ZEAMMB73_Zm00001d006725 (Eukaryotic peptide chain release factor subunit 1-1), Zea mays

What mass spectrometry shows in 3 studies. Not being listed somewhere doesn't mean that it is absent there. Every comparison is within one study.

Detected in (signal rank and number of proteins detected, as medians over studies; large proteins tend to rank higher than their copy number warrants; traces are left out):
root | rank 650 of 1000 (3 studies, 570 to 850)
leaf | rank 900 of 1500 (1 study)

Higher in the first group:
PEG osmotic stress vs control in tolerant line [leaves of popcorn maize seedlings of the osmotic-tolerant inbred line 1824-2]: 1.6× (n=3)
PEG osmotic stress vs control in sensitive line [leaves of popcorn maize seedlings of the osmotic-sensitive inbred line 1877-3]: 2.7× (n=3)